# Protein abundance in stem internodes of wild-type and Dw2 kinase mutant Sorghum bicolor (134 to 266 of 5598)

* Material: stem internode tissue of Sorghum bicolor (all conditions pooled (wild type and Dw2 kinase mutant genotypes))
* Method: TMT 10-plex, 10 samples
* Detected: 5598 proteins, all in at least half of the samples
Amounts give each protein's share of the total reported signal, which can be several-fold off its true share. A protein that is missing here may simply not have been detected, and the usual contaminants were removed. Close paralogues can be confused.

Rank	Gene or accession	Protein name	Amount (ppm)
134	Sobic.002G340900.1	Arabidopsis HOPM interactor 7 Rice ATMIN7, putative, expressed	1100
135	Sobic.004G244800.1	Arabidopsis Ribosomal protein S8e family protein Rice ribosomal protein, putative, expressed	1100
136	Sobic.009G139900.1	Arabidopsis RAB GDP dissociation inhibitor 2 Rice rab GDP dissociation inhibitor alpha, putative, expressed	1100
137	Sobic.006G100600.2	Arabidopsis Histone superfamily protein Rice histone H3, putative, expressed	1100
138	Sobic.001G334300.1	Arabidopsis Ribosomal protein S19e family protein Rice 40S ribosomal protein S19, putative, expressed	1100
139	Sobic.004G326600.1	Arabidopsis T-complex protein 1 alpha subunit Rice T-complex protein, putative, expressed	1100
140	Sobic.010G101600.1	Arabidopsis Phosphofructokinase family protein Rice pyrophosphate--fructose 6-phosphate 1-phosphotransferase subunit beta, putative, expressed	1000
141	Sobic.010G057900.1	Arabidopsis regulatory particle triple-A ATPase 5A Rice 26S protease regulatory subunit 6A, putative, expressed	1000
142	Sobic.006G116700.1	Arabidopsis Ribosomal protein L6 family protein Rice 60S ribosomal protein L6, putative, expressed	1000
143	Sobic.001G458800.1	Arabidopsis Insulinase (Peptidase family M16) protein Rice mitochondrial-processing peptidase subunit, mitochondrial precursor, putative, expressed	1000
144	Sobic.004G002200.2	Arabidopsis TCP-1/cpn60 chaperonin family protein Rice T-complex protein, putative, expressed	1000
145	Sobic.002G409800.2	Arabidopsis xylose isomerase family protein Rice xylose isomerase, putative, expressed	1000
146	Sobic.010G011200.1	Arabidopsis chaperonin 60 beta Rice T-complex protein, putative, expressed	1000
147	Sobic.001G098500.2	Arabidopsis Cystathionine beta-synthase (CBS) family protein Rice CBS domain containing membrane protein, putative, expressed	1000
148	Sobic.007G052700.1	Arabidopsis acyl-CoA-binding protein 6 Rice acyl CoA binding protein, putative, expressed	1000
149	Sobic.007G169600.1	Arabidopsis Ribosomal protein L1p/L10e family Rice L1P family of ribosomal proteins domain containing protein, expressed	1000
150	Sobic.001G465800.1	Arabidopsis voltage dependent anion channel 2 Rice outer mitochondrial membrane porin, putative, expressed	1000
151	Sobic.001G498500.1	Arabidopsis phosphoserine aminotransferase Rice aminotransferase, putative, expressed	1000
152	Sobic.007G120800.1	Arabidopsis aminopeptidase M1 Rice puromycin-sensitive aminopeptidase, putative, expressed	990
153	Sobic.010G009300.5	Arabidopsis 6-phosphogluconate dehydrogenase family protein Rice 6-phosphogluconate dehydrogenase, decarboxylating, putative, expressed	990
154	Sobic.001G407700.2	Arabidopsis ATP binding	990
155	Sobic.004G039600.1	Arabidopsis 26S proteasome regulatory subunit S2 1A Rice proteasome/cyclosome repeat containing protein, expressed	990
156	Sobic.003G373100.1	Arabidopsis SEC14 cytosolic factor family protein / phosphoglyceride transfer family protein Rice patellin protein, putative, expressed	980
157	Sobic.002G014400.1	Arabidopsis TCP-1/cpn60 chaperonin family protein Rice T-complex protein, putative, expressed	970
158	Sobic.002G423500.1	Arabidopsis TCP-1/cpn60 chaperonin family protein Rice T-complex protein, putative, expressed	960
159	Sobic.007G192700.1		960
160	Sobic.002G167000.1	Arabidopsis phosphoenolpyruvate carboxylase 1 Rice phosphoenolpyruvate carboxylase, putative, expressed	960
161	Sobic.009G215200.2	Arabidopsis Ribosomal L28e protein family Rice 60S ribosomal protein L28-1, putative, expressed	950
162	Sobic.001G116000.2	Arabidopsis DYNAMIN-like 1C Rice dynamin family protein, putative, expressed	950
163	Sobic.003G358600.1	Arabidopsis alpha-glucan phosphorylase 2 Rice alpha-glucan phosphorylast isozyme, putative, expressed	940
164	Sobic.009G209100.2	Arabidopsis Hyaluronan / mRNA binding family Rice plasminogen activator inhibitor 1 RNA-binding protein, putative, expressed	940
165	Sobic.003G427600.1	Arabidopsis villin 2 Rice villin protein, putative, expressed	930
166	Sobic.003G143700.2	Arabidopsis ATP-citrate lyase B-1 Rice ATP-citrate synthase subunit 1, putative, expressed	930
167	Sobic.006G052800.1	Arabidopsis 2-oxoglutarate dehydrogenase, E1 component Rice 2-oxoglutarate dehydrogenase E1 component, mitochondrial precursor, putative, expressed	930
168	Sobic.004G215700.1	Arabidopsis RAN GTPase activating protein 1 Rice RAN GTPase-activating protein 1, putative, expressed	920
169	Sobic.003G012200.1	Arabidopsis Class II aminoacyl-tRNA and biotin synthetases superfamily protein Rice tRNA synthetases class II domain containing protein, expressed	920
170	Sobic.002G177000.1	Arabidopsis proton pump interactor 1 Rice proton pump interactor, putative, expressed	920
171	Sobic.010G005300.1	Arabidopsis Ribosomal protein L6 family Rice ribosomal protein L6, putative, expressed	910
172	Sobic.004G047200.1	Arabidopsis TCP-1/cpn60 chaperonin family protein Rice T-complex protein, putative, expressed	910
173	Sobic.010G101800.1	Arabidopsis dynamin-like 3 Rice dynamin, putative, expressed	910
174	Sobic.001G017100.5	Arabidopsis Late embryogenesis abundant protein, group 2 Rice late embryogenesis abundant protein, putative, expressed	910
175	Sobic.006G102900.1	Arabidopsis Rice expressed protein	900
176	Sobic.004G290000.1	Arabidopsis tripeptidyl peptidase ii Rice OsSub19 - Putative Subtilisin homologue, expressed	900
177	Sobic.001G034700.1	Arabidopsis actin depolymerizing factor 4 Rice actin-depolymerizing factor, putative, expressed	900
178	Sobic.003G416300.1	Arabidopsis Glutathione S-transferase family protein Rice glutathione S-transferase, putative, expressed	900
179	Sobic.003G196800.1	Arabidopsis Ribosomal protein L19e family protein Rice 60S ribosomal protein L19-3, putative, expressed	900
180	Sobic.003G151900.1	Arabidopsis Peroxidase superfamily protein Rice peroxidase precursor, putative, expressed	890
181	Sobic.003G305700.1	Arabidopsis Glutathione S-transferase family protein Rice glutathione S-transferase, putative, expressed	890
182	Sobic.004G164200.1	Arabidopsis copper chaperone Rice heavy metal-associated domain containing protein, expressed	890
183	Sobic.003G334700.1	Arabidopsis ARM repeat superfamily protein Rice HEAT, putative, expressed	890
184	Sobic.004G093600.1	Arabidopsis Dihydrolipoamide acetyltransferase, long form protein Rice 2-oxo acid dehydrogenases acyltransferase domain containing protein, expressed	880
185	Sobic.009G104100.1	Arabidopsis metallopeptidase M24 family protein Rice peptidase, M24 family protein, putative, expressed	880
186	Sobic.003G303300.1	Arabidopsis aspartate aminotransferase 3 Rice aminotransferase, classes I and II, domain containing protein, expressed	880
187	Sobic.004G274800.1	Arabidopsis Plant protein of unknown function (DUF827) Rice retrotransposon protein, putative, unclassified, expressed	870
188	Sobic.009G212600.1	Arabidopsis aldehyde dehydrogenase 12A1 Rice expressed protein	870
189	Sobic.003G410500.3	Arabidopsis Aldolase-type TIM barrel family protein Rice transaldolase, putative, expressed	870
190	Sobic.006G243400.1	Arabidopsis D-3-phosphoglycerate dehydrogenase Rice D-3-phosphoglycerate dehydrogenase, chloroplast precursor, putative, expressed	860
191	Sobic.004G086600.1	Arabidopsis regulatory particle triple-A ATPase 6A Rice 26S protease regulatory subunit, putative, expressed	860
192	Sobic.001G291800.1	Arabidopsis translation initiation factor 3B1 Rice eukaryotic translation initiation factor 3 subunit B, putative, expressed	860
193	Sobic.009G223300.1	Arabidopsis Transducin/WD40 repeat-like superfamily protein Rice WD repeat-containing protein, putative, expressed	860
194	Sobic.009G256000.1		860
195	Sobic.001G109300.1	Arabidopsis cyclase associated protein 1 Rice adenylyl cyclase-associated protein, putative, expressed	860
196	Sobic.006G139100.1	Arabidopsis poly(A) binding protein 8 Rice polyadenylate-binding protein, putative, expressed	850
197	Sobic.001G111000.1	Arabidopsis glutamate decarboxylase Rice glutamate decarboxylase, putative, expressed	850
198	Sobic.008G100000.1	Arabidopsis Ribosomal protein S4 Rice 40S ribosomal protein S9-2, putative, expressed	850
199	Sobic.003G121100.1	Arabidopsis Peroxidase superfamily protein Rice peroxidase precursor, putative, expressed	840
200	Sobic.009G204601.1	Arabidopsis phosphofructokinase 3 Rice 6-phosphofructokinase, putative, expressed	840
201	Sobic.010G163600.1	Arabidopsis RAB GTPase homolog A1D Rice ras-related protein, putative, expressed	840
202	Sobic.002G327000.2	Arabidopsis villin 4 Rice villin protein, putative, expressed	830
203	Sobic.004G092900.1	Arabidopsis aminopeptidase M1 Rice puromycin-sensitive aminopeptidase, putative, expressed	830
204	Sobic.007G029400.1	Arabidopsis Ribosomal protein L10 family protein Rice 60S acidic ribosomal protein P0, putative, expressed	820
205	Sobic.001G478100.1	Arabidopsis Eukaryotic aspartyl protease family protein Rice aspartic proteinase nepenthesin precursor, putative, expressed	820
206	Sobic.002G309500.1	Arabidopsis Ras-related small GTP-binding family protein Rice ras-related protein, putative, expressed	820
207	Sobic.001G514200.1	Arabidopsis glutathione S-transferase phi 8 Rice glutathione S-transferase, putative, expressed	820
208	Sobic.002G070600.1	Arabidopsis coatomer gamma-2 subunit, putative / gamma-2 coat protein, putative / gamma-2 COP, putative Rice coatomer subunit gamma-2, putative, expressed	810
209	Sobic.004G094200.1	Arabidopsis Translation elongation factor EF1B, gamma chain Rice elongation factor 1-gamma, putative, expressed	810
210	Sobic.007G019501.1	Arabidopsis Calcium-binding EF-hand family protein Rice OsCML7 - Calmodulin-related calcium sensor protein, expressed	810
211	Sobic.010G258000.1	Arabidopsis rotamase CYP 7 Rice peptidyl-prolyl cis-trans isomerase, putative, expressed	810
212	Sobic.004G264700.1	Arabidopsis delta subunit of Mt ATP synthase Rice ATP synthase F1, delta subunit family protein, putative, expressed	810
213	Sobic.003G193700.1	Arabidopsis carbamoyl phosphate synthetase B Rice carbamoyl-phosphate synthase large chain, putative, expressed	810
214	Sobic.002G431100.1	Arabidopsis ascorbate peroxidase 1 Rice OsAPx2 - Cytosolic Ascorbate Peroxidase encoding gene 4,5,6,8, expressed	800
215	Sobic.002G401500.1	Arabidopsis transducin family protein / WD-40 repeat family protein Rice WD domain, G-beta repeat domain containing protein, expressed	800
216	Sobic.002G403000.1	Arabidopsis Eukaryotic aspartyl protease family protein Rice eukaryotic aspartyl protease domain containing protein, expressed	790
217	Sobic.002G391600.1	Arabidopsis U5 small nuclear ribonucleoprotein helicase, putative Rice U5 small nuclear ribonucleoprotein 200 kDa helicase, putative, expressed	790
218	Sobic.008G098800.1	Arabidopsis Ribosomal protein S6e Rice 40S ribosomal protein S6, putative, expressed	790
219	Sobic.005G030100.1	Arabidopsis 2-isopropylmalate synthase 1 Rice 2-isopropylmalate synthase B, putative, expressed	790
220	Sobic.004G088501.3	Arabidopsis structural molecules Rice coatomer subunit beta, putative, expressed	790
221	Sobic.001G145400.1	Arabidopsis Threonyl-tRNA synthetase Rice threonyl-tRNA synthetase, mitochondrial precursor, putative, expressed	790
222	Sobic.006G058800.1	Arabidopsis glycyl-tRNA synthetase / glycine--tRNA ligase Rice tRNA synthetase class II core domain containing protein, expressed	780
223	Sobic.007G019000.1	Arabidopsis ribosomal protein S13A Rice 40S ribosomal protein S13, putative, expressed	780
224	Sobic.001G040100.1	Arabidopsis methylenetetrahydrofolate reductase 2 Rice methylenetetrahydrofolate reductase, putative, expressed	780
225	Sobic.004G256500.1	Arabidopsis varicose-related Rice WD domain, G-beta repeat domain containing protein, expressed	780
226	Sobic.009G175300.1	Arabidopsis Class II aaRS and biotin synthetases superfamily protein Rice bifunctional aminoacyl-tRNA synthetase, putative, expressed	780
227	Sobic.008G135200.1	Arabidopsis ARM repeat superfamily protein Rice importin subunit beta, putative, expressed	780
228	Sobic.001G097600.2	Arabidopsis alcohol dehydrogenase 1 Rice dehydrogenase, putative, expressed	780
229	Sobic.006G159300.1	Arabidopsis Remorin family protein Rice remorin, putative, expressed	770
230	Sobic.003G129500.5	Arabidopsis Argonaute family protein Rice argonaute, putative, expressed	770
231	Sobic.004G168500.1	Arabidopsis 2-cysteine peroxiredoxin B Rice peroxiredoxin, putative, expressed	770
232	Sobic.001G206200.1	Arabidopsis protochlorophyllide oxidoreductase A Rice oxidoreductase, short chain dehydrogenase/reductase family domain containing family, expressed	770
233	Sobic.001G012500.2	Arabidopsis Glutathione S-transferase family protein Rice glutathione S-transferase, putative, expressed	770
234	Sobic.008G092600.1	Arabidopsis ubiquitin-protein ligase 2 Rice ubiquitin-protein ligase 1, putative, expressed	770
235	Sobic.002G374900.2	Arabidopsis 40s ribosomal protein SA B Rice ribosomal protein S2, putative, expressed	770
236	Sobic.003G233500.1	Arabidopsis adenylate kinase 1 Rice adenylate kinase, putative, expressed	760
237	Sobic.008G072200.1	Arabidopsis clathrin adaptor complexes medium subunit family protein Rice coatomer subunit delta, putative, expressed	760
238	Sobic.006G267200.1	Arabidopsis Pyruvate kinase family protein Rice pyruvate kinase, putative, expressed	760
239	Sobic.001G123300.1	Arabidopsis B-S glucosidase 44 Rice Os3bglu7 - beta-glucosidase, exo-beta-glucanse, expressed	760
240	Sobic.006G173900.1	Arabidopsis glutathione peroxidase 6 Rice glutathione peroxidase domain containing protein, expressed	750
241	Sobic.010G221800.3	Arabidopsis phosphoglycerate kinase Rice phosphoglycerate kinase protein, putative, expressed	750
242	Sobic.010G206300.1	Arabidopsis tRNA synthetase class I (I, L, M and V) family protein Rice tRNA synthetase class I, putative, expressed	750
243	Sobic.004G344800.1	Arabidopsis NAD(P)-binding Rossmann-fold superfamily protein Rice NADH dehydrogenase 1 alpha subcomplex subunit 9,mitochondrial precursor, putative, expressed	750
244	Sobic.009G163900.1	Arabidopsis heat shock protein 70 Rice DnaK family protein, putative, expressed	750
245	Sobic.009G212400.1	Arabidopsis voltage dependent anion channel 3 Rice outer mitochondrial membrane porin, putative, expressed	750
246	Sobic.008G098900.1	Arabidopsis ubiquitin-specific protease 12 Rice ubiquitin carboxyl-terminal hydrolase, putative, expressed	740
247	Sobic.009G214100.1	Arabidopsis heat shock protein 60-3A Rice T-complex protein, putative, expressed	740
248	Sobic.002G087500.1	Arabidopsis Rice	740
249	Sobic.006G235600.1	Arabidopsis beta-D-xylosidase 4 Rice beta-D-xylosidase, putative, expressed	740
250	Sobic.004G146000.1	Arabidopsis Aldolase superfamily protein Rice fructose-bisphospate aldolase isozyme, putative, expressed	730
251	Sobic.001G285200.2	Arabidopsis Plant protein of unknown function (DUF827) Rice protein transport protein-related, putative, expressed	730
252	Sobic.001G113000.1	Arabidopsis Class II aminoacyl-tRNA and biotin synthetases superfamily protein Rice tRNA synthetases class II domain containing protein, expressed	730
253	Sobic.006G034500.1	Arabidopsis Translation elongation factor EF1A/initiation factor IF2gamma family protein Rice elongation factor Tu, putative, expressed	730
254	Sobic.003G156400.1	Arabidopsis thioredoxin family protein Rice OsPDIL2-2 protein disulfide isomerase PDIL2-2, expressed	730
255	Sobic.002G286900.1	Arabidopsis Ribosomal protein L14 Rice ribosomal protein L14, putative, expressed	730
256	Sobic.003G134000.2	Arabidopsis PENTATRICOPEPTIDE REPEAT 596 Rice PPR repeat domain containing protein, putative, expressed	730
257	Sobic.004G058600.3	Arabidopsis aldehyde dehydrogenase 5F1 Rice aldehyde dehydrogenase, putative, expressed	720
258	Sobic.007G114200.1	Arabidopsis alpha-soluble NSF attachment protein 2 Rice alpha-soluble NSF attachment protein, putative, expressed	720
259	Sobic.009G238900.1	Arabidopsis cytosolic NADP+-dependent isocitrate dehydrogenase Rice dehydrogenase, putative, expressed	720
260	Sobic.007G145000.1	Arabidopsis D-3-phosphoglycerate dehydrogenase Rice D-3-phosphoglycerate dehydrogenase, chloroplast precursor, putative, expressed	720
261	Sobic.007G130800.1	Arabidopsis aldehyde dehydrogenase 10A8 Rice aldehyde dehydrogenase, putative, expressed	720
262	Sobic.009G046800.1	Arabidopsis translocon at the outer envelope membrane of chloroplasts 159 Rice TOC159, putative, expressed	720
263	Sobic.007G054800.1	Arabidopsis valyl-tRNA synthetase / valine--tRNA ligase (VALRS) Rice valyl-tRNA synthetase, putative, expressed	720
264	Sobic.002G057900.2	Arabidopsis thioredoxin H-type 1 Rice thioredoxin, putative, expressed	720
265	Sobic.009G213500.2	Arabidopsis nucleosome assembly protein 1	710
266	Sobic.003G221400.1	Arabidopsis tetratricopeptide repeat (TPR)-containing protein Rice tetratricopeptide repeat domain containing protein, expressed	710